Proteins in the lectin flow-through of serum-free conditioned medium from human HaCaT keratinocytes [1-220 of 660]

HaCaT is a spontaneously immortalised human keratinocyte line that expresses the cell-surface rhomboid protease RHBDL2, which can release membrane protein ectodomains into the medium. Cells were grown in SILAC medium, then kept serum-free for about a day before their medium was collected and concentrated. Glycoproteins were captured on concanavalin A and wheat germ agglutinin lectins. This page covers the unbound flow-through fraction from wild-type cells, so it is weighted toward proteins that carry few or no lectin-binding glycans.

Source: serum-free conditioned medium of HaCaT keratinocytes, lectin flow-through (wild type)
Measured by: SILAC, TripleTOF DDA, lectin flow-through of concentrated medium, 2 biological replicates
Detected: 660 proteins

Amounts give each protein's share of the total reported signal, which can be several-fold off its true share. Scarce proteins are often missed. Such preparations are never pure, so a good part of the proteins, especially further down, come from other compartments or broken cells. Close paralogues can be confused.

HSPA8 (Heat shock cognate 71 kDa protein) [P11142]: 3.5%; LDHA (L-lactate dehydrogenase A chain) [P00338]: 3%; PPIA (Peptidyl-prolyl cis-trans isomerase A) [P62937]: 2.7%; CTSD (Cathepsin D) [P07339]: 2.6%; TGFBI (Transforming growth factor-beta-induced protein ig-h3) [Q15582]: 2.2%; GAPDH (Glyceraldehyde-3-phosphate dehydrogenase) [P04406]: 2.2%; ANXA2/ANXA2P2 (Annexin A2) [P07355]: 2.1%; ENO1 (Alpha-enolase) [P06733]: 2%; PGK1 (Phosphoglycerate kinase 1) [P00558]: 1.7%; TPI1 (Triosephosphate isomerase) [P60174]: 1.6%; YWHAE (14-3-3 protein epsilon) [P62258]: 1.5%; LMNA (Prelamin-A/C) [P02545]: 1.3%; LGALS3BP (Galectin-3-binding protein) [Q08380]: 1.2%; GPI (Glucose-6-phosphate isomerase) [P06744]: 1.2%; DSC3 (Desmocollin-3) [Q14574]: 1.2%; PFN1 (Profilin-1) [P07737]: 1.2%; PKM (Pyruvate kinase PKM) [P14618]: 1.1%; YWHAZ (14-3-3 protein zeta/delta) [P63104]: 1.1%; ALDOA (Fructose-bisphosphate aldolase A) [P04075]: 1.1%; HSPA1B/HSPA1A (Heat shock 70 kDa protein 1B) [P0DMV9]: 1%.
GSN (Gelsolin) [P06396]: 0.97%; ECM1 (Extracellular matrix protein 1) [Q16610]: 0.96%; CST3 (Cystatin-C) [P01034]: 0.94%; SERPINB7 (Serpin B7) [O75635]: 0.93%; CLSTN1 (Calsyntenin-1) [O94985]: 0.91%; SFN (14-3-3 protein sigma) [P31947]: 0.86%; CFL1 (Cofilin-1) [P23528]: 0.84%; IGFBP6 (Insulin-like growth factor-binding protein 6) [P24592]: 0.76%; GSTP1 (Glutathione S-transferase P) [P09211]: 0.75%; THBS1 (Thrombospondin-1) [P07996]: 0.74%; PDIA3 (Protein disulfide-isomerase A3) [P30101]: 0.73%; TXN (Thioredoxin) [P10599]: 0.72%; PPIB (Peptidyl-prolyl cis-trans isomerase B) [P23284]: 0.68%; NME1 (Nucleoside diphosphate kinase A) [P15531]: 0.67%; TALDO1 (Transaldolase) [P37837]: 0.67%; CALM1 (Calmodulin) [P62158]: 0.66%; LDHB (L-lactate dehydrogenase B chain) [P07195]: 0.65%; PSAT1 (Phosphoserine aminotransferase) [Q9Y617]: 0.62%; ACTB (Actin, cytoplasmic 1) [P60709]: 0.61%; EZR (Ezrin) [P15311]: 0.6%.
UBA52/RPS27A/UBB/… (Ubiquitin-ribosomal protein eL40 fusion protein) [P62987]: 0.6%; LCN2 (Neutrophil gelatinase-associated lipocalin) [P80188]: 0.6%; PSAP (Prosaposin) [P07602]: 0.58%; TIMP1 (Metalloproteinase inhibitor 1) [P01033]: 0.56%; FN1 (Fibronectin) [P02751]: 0.55%; PGAM1 (Phosphoglycerate mutase 1) [P18669]: 0.54%; CD109 (CD109 antigen) [Q6YHK3]: 0.54%; FSCN1 (Fascin) [Q16658]: 0.53%; ANXA1 (Annexin A1) [P04083]: 0.52%; MSN (Moesin) [P26038]: 0.52%; KLK10 (Kallikrein-10) [O43240]: 0.5%; HNRNPA2B1 (Heterogeneous nuclear ribonucleoproteins A2/B1) [P22626]: 0.5%; NPC2 (NPC intracellular cholesterol transporter 2) [P61916]: 0.49%; ACTN4 (Alpha-actinin-4) [O43707]: 0.48%; LAMA3 (Laminin subunit alpha-3) [Q16787]: 0.48%; PYGL (Glycogen phosphorylase, liver form) [P06737]: 0.47%; LAMC2 (Laminin subunit gamma-2) [Q13753]: 0.46%; CA2 (Carbonic anhydrase 2) [P00918]: 0.46%; NUCB1 (Nucleobindin-1) [Q02818]: 0.46%; AHNAK (Neuroblast differentiation-associated protein AHNAK) [Q09666]: 0.46%.
IGFBP7 (Insulin-like growth factor-binding protein 7) [Q16270]: 0.45%; S100A11 (Protein S100-A11) [P31949]: 0.44%; LAMB3 (Laminin subunit beta-3) [Q13751]: 0.44%; MDH2 (Malate dehydrogenase, mitochondrial) [P40926]: 0.42%; CLU (Clusterin) [P10909]: 0.41%; IVL (Involucrin) [P07476]: 0.41%; MDH1 (Malate dehydrogenase, cytoplasmic) [P40925]: 0.41%; GOT1 (Aspartate aminotransferase, cytoplasmic) [P17174]: 0.38%; CTSB (Cathepsin B) [P07858]: 0.38%; TKT (Transketolase) [P29401]: 0.38%; GDI2 (Rab GDP dissociation inhibitor beta) [P50395]: 0.38%; APEX1 (DNA repair nuclease/redox regulator APEX1) [P27695]: 0.38%; HSPA4 (Heat shock 70 kDa protein 4) [P34932]: 0.34%; SPARC (SPARC) [P09486]: 0.34%; PCSK9 (Proprotein convertase subtilisin/kexin type 9) [Q8NBP7]: 0.34%; PRDX1 (Peroxiredoxin-1) [Q06830]: 0.34%; PEBP1 (Phosphatidylethanolamine-binding protein 1) [P30086]: 0.33%; AGRN (Agrin) [O00468]: 0.32%; CDH1 (Cadherin-1) [P12830]: 0.3%; HNRNPA1L2/HNRNPA1 (Heterogeneous nuclear ribonucleoprotein A1-like 2) [Q32P51]: 0.3%.
HSPA5 (Endoplasmic reticulum chaperone BiP) [P11021]: 0.3%; IGFBP3 (Insulin-like growth factor-binding protein 3) [P17936]: 0.3%; DAG1 (Dystroglycan 1) [Q14118]: 0.3%; CD44 (CD44 antigen) [P16070]: 0.29%; KLK5 (Kallikrein-5) [Q9Y337]: 0.29%; KRT9 (Keratin, type I cytoskeletal 9) [P35527]: 0.28%; SPINT1 (Kunitz-type protease inhibitor 1) [O43278]: 0.28%; TPT1 (Translationally-controlled tumor protein) [P13693]: 0.28%; DSG2 (Desmoglein-2) [Q14126]: 0.27%; SERPINB5 (Serpin B5) [P36952]: 0.27%; EIF5A/EIF5A2/EIF5AL1 (Eukaryotic translation initiation factor 5A-1) [P63241]: 0.26%; LTA4H (Leukotriene A-4 hydrolase) [P09960]: 0.25%; PNP (Purine nucleoside phosphorylase) [P00491]: 0.25%; NME2/NME2P1 (Nucleoside diphosphate kinase B) [P22392]: 0.25%; GOT2 (Aspartate aminotransferase, mitochondrial) [P00505]: 0.25%; PGD (6-phosphogluconate dehydrogenase, decarboxylating) [P52209]: 0.25%; YWHAB (14-3-3 protein beta/alpha) [P31946]: 0.24%; MIF (Macrophage migration inhibitory factor) [P14174]: 0.24%; TPP1 (Tripeptidyl-peptidase 1) [O14773]: 0.23%; TXNDC17 (Thioredoxin domain-containing protein 17) [Q9BRA2]: 0.23%.
TAGLN2 (Transgelin-2) [P37802]: 0.22%; CAST (Calpastatin) [P20810]: 0.22%; CYCS (Cytochrome c) [P99999]: 0.21%; CTSH (Pro-cathepsin H) [P09668]: 0.21%; PARK7 (Parkinson disease protein 7) [Q99497]: 0.21%; CDH3 (Cadherin-3) [P22223]: 0.21%; ALCAM (CD166 antigen) [Q13740]: 0.2%; FLNA (Filamin-A) [P21333]: 0.2%; SERPINB2 (Plasminogen activator inhibitor 2) [P05120]: 0.2%; PA2G4 (Proliferation-associated protein 2G4) [Q9UQ80]: 0.2%; FAT2 (Protocadherin Fat 2) [Q9NYQ8]: 0.2%; ADAM10 (Disintegrin and metalloproteinase domain-containing protein 10) [O14672]: 0.19%; KRT10 (Keratin, type I cytoskeletal 10) [P13645]: 0.19%; DBI (Acyl-CoA-binding protein) [P07108]: 0.19%; MMP1 (Interstitial collagenase) [P03956]: 0.19%; PRDX6 (Peroxiredoxin-6) [P30041]: 0.18%; IDH1 (Isocitrate dehydrogenase [NADP] cytoplasmic) [O75874]: 0.18%; ACTN1 (Alpha-actinin-1) [P12814]: 0.18%; TMSB4X (Thymosin beta-4) [P62328]: 0.18%; HSPE1 (10 kDa heat shock protein, mitochondrial) [P61604]: 0.18%.
EFEMP1 (EGF-containing fibulin-like extracellular matrix protein 1) [Q12805]: 0.18%; CTSV (Cathepsin L2) [O60911]: 0.18%; SERPINB13 (Serpin B13) [Q9UIV8]: 0.18%; COTL1 (Coactosin-like protein) [Q14019]: 0.18%; MMP2 (72 kDa type IV collagenase) [P08253]: 0.17%; DPP3 (Dipeptidyl peptidase 3) [Q9NY33]: 0.17%; FH (Fumarate hydratase, mitochondrial) [P07954]: 0.17%; NPEPPS (Puromycin-sensitive aminopeptidase) [P55786]: 0.17%; YWHAG (14-3-3 protein gamma) [P61981]: 0.17%; AHCY (Adenosylhomocysteinase) [P23526]: 0.17%; FBP1 (Fructose-1,6-bisphosphatase 1) [P09467]: 0.16%; FLNB (Filamin-B) [O75369]: 0.16%; EEF1B2 (Elongation factor 1-beta) [P24534]: 0.16%; GGH (Gamma-glutamyl hydrolase) [Q92820]: 0.16%; PYGB (Glycogen phosphorylase, brain form) [P11216]: 0.16%; CTSC (Dipeptidyl peptidase 1) [P53634]: 0.16%; PLAU (Urokinase-type plasminogen activator) [P00749]: 0.16%; HEXB (Beta-hexosaminidase subunit beta) [P07686]: 0.15%; PLS3 (Plastin-3) [P13797]: 0.15%; CSTB (Cystatin-B) [P04080]: 0.15%.
PRNP (Major prion protein) [P04156]: 0.15%; MMP13 (Collagenase 3) [P45452]: 0.15%; C3 (Complement C3) [P01024]: 0.15%; GRN (Progranulin) [P28799]: 0.15%; YWHAQ (14-3-3 protein theta) [P27348]: 0.14%; CTSA (Lysosomal protective protein) [P10619]: 0.14%; RAD23B (UV excision repair protein RAD23 homolog B) [P54727]: 0.14%; LAMC1 (Laminin subunit gamma-1) [P11047]: 0.14%; FKBP1A (Peptidyl-prolyl cis-trans isomerase FKBP1A) [P62942]: 0.14%; SERBP1 (SERPINE1 mRNA-binding protein 1) [Q8NC51]: 0.13%; TPM3 (Tropomyosin alpha-3 chain) [P06753]: 0.13%; GLO1 (Lactoylglutathione lyase) [Q04760]: 0.13%; DDB1 (DNA damage-binding protein 1) [Q16531]: 0.13%; CNDP2 (Cytosolic non-specific dipeptidase) [Q96KP4]: 0.13%; GSTO1 (Glutathione S-transferase omega-1) [P78417]: 0.13%; HSP90AA1 (Heat shock protein HSP 90-alpha) [P07900]: 0.13%; SERPINB6 (Serpin B6) [P35237]: 0.13%; AKR1A1 (Aldo-keto reductase family 1 member A1) [P14550]: 0.13%; ANP32B/ANP32A (Acidic leucine-rich nuclear phosphoprotein 32 family member B) [Q92688]: 0.12%; SERPINE1 (Plasminogen activator inhibitor 1) [P05121]: 0.12%.
LGALS3 (Galectin-3) [P17931]: 0.12%; CDH13 (Cadherin-13) [P55290]: 0.12%; WFDC2 (WAP four-disulfide core domain protein 2) [Q14508]: 0.12%; NUDT5 (ADP-sugar pyrophosphatase) [Q9UKK9]: 0.12%; PSMA1 (Proteasome subunit alpha type-1) [P25786]: 0.12%; QSOX1 (Sulfhydryl oxidase 1) [O00391]: 0.12%; DNASE2 (Deoxyribonuclease-2-alpha) [O00115]: 0.11%; DSC2 (Desmocollin-2) [Q02487]: 0.11%; PDLIM1 (PDZ and LIM domain protein 1) [O00151]: 0.11%; STMN1 (Stathmin) [P16949]: 0.11%; DDT/DDTL (D-dopachrome decarboxylase) [P30046]: 0.11%; RNPEP (Aminopeptidase B) [Q9H4A4]: 0.11%; CLIC1 (Chloride intracellular channel protein 1) [O00299]: 0.11%; TPM4/TPM2 (Tropomyosin alpha-4 chain) [P67936]: 0.11%; RACK1 (Small ribosomal subunit protein RACK1) [P63244]: 0.11%; GGCT (Gamma-glutamylcyclotransferase) [O75223]: 0.1%; HSPH1 (Heat shock protein 105 kDa) [Q92598]: 0.1%; HDGF (Hepatoma-derived growth factor) [P51858]: 0.098%; RBMX/RBMXL1 (RNA-binding motif protein, X chromosome) [P38159]: 0.098%; CTSZ (Cathepsin Z) [Q9UBR2]: 0.098%.
LMNB1 (Lamin-B1) [P20700]: 0.098%; KLK7 (Kallikrein-7) [P49862]: 0.098%; BCAM (Basal cell adhesion molecule) [P50895]: 0.096%; EEF2 (Elongation factor 2) [P13639]: 0.093%; ANXA8L1 (Annexin A8-like protein 1) [Q5VT79]: 0.093%; PSMA7 (Proteasome subunit alpha type-7) [O14818]: 0.092%; KRT14 (Keratin, type I cytoskeletal 14) [P02533]: 0.092%; CS (Citrate synthase, mitochondrial) [O75390]: 0.092%; TINAGL1 (Tubulointerstitial nephritis antigen-like) [Q9GZM7]: 0.092%; NUTF2 (Nuclear transport factor 2) [P61970]: 0.091%; DUT (Deoxyuridine 5'-triphosphate nucleotidohydrolase, mitochondrial) [P33316]: 0.091%; TBCA (Tubulin-specific chaperone A) [O75347]: 0.091%; PSMA6 (Proteasome subunit alpha type-6) [P60900]: 0.09%; ARHGDIA (Rho GDP-dissociation inhibitor 1) [P52565]: 0.088%; GM2A (Ganglioside GM2 activator) [P17900]: 0.088%; TARS1 (Threonine--tRNA ligase 1, cytoplasmic) [P26639]: 0.085%; STIP1 (Stress-induced-phosphoprotein 1) [P31948]: 0.085%; BMP1 (Bone morphogenetic protein 1) [P13497]: 0.085%; RCC2 (Protein RCC2) [Q9P258]: 0.084%; MARCKS (Myristoylated alanine-rich C-kinase substrate) [P29966]: 0.084%.
PRDX5 (Peroxiredoxin-5, mitochondrial) [P30044]: 0.084%; CBR1 (Carbonyl reductase [NADPH] 1) [P16152]: 0.084%; SH3BGRL3 (SH3 domain-binding glutamic acid-rich-like protein 3) [Q9H299]: 0.083%; PSMB1 (Proteasome subunit beta type-1) [P20618]: 0.082%; S100A2 (Protein S100-A2) [P29034]: 0.081%; WDR1 (WD repeat-containing protein 1) [O75083]: 0.08%; ADAM9 (Disintegrin and metalloproteinase domain-containing protein 9) [Q13443]: 0.08%; HNRNPC/HNRNPCL4/HNRNPCL3/… (Heterogeneous nuclear ribonucleoproteins C1/C2) [P07910]: 0.079%; HSPG2 (Basement membrane-specific heparan sulfate proteoglycan core protein) [P98160]: 0.078%; HEXA (Beta-hexosaminidase subunit alpha) [P06865]: 0.077%; MMP10 (Stromelysin-2) [P09238]: 0.076%; LGMN (Legumain) [Q99538]: 0.076%; JPT1 (Jupiter microtubule associated homolog 1) [Q9UK76]: 0.075%; SOD1 (Superoxide dismutase [Cu-Zn]) [P00441]: 0.075%; NPM1 (Nucleophosmin) [P06748]: 0.075%; TFRC (Transferrin receptor protein 1) [P02786]: 0.074%; NAXE (NAD(P)H-hydrate epimerase) [Q8NCW5]: 0.073%; DKK3 (Dickkopf-related protein 3) [Q9UBP4]: 0.073%; EEF1A1P5/EEF1A1/EEF1A2 (Putative elongation factor 1-alpha-like 3) [Q5VTE0]: 0.073%; FDPS (Farnesyl pyrophosphate synthase) [P14324]: 0.073%.

Glycolytic enzymes (LDHA, GAPDH, ENO1, PGK1, TPI1), HSPA8, cyclophilin A and 14-3-3 proteins rank near the top. They are cytosolic and most likely reached the medium through cell leakage or vesicles rather than classical secretion. Secreted or lysosomal proteins such as cathepsin D, TGFBI, cystatin C, IGFBP6 and ECM1 appear alongside them, as do the desmosomal cadherins DSC3 and DSG2, whose ectodomains can be shed from epithelial cells. Values are each protein's share of the total measured intensity in this fraction, not absolute amounts.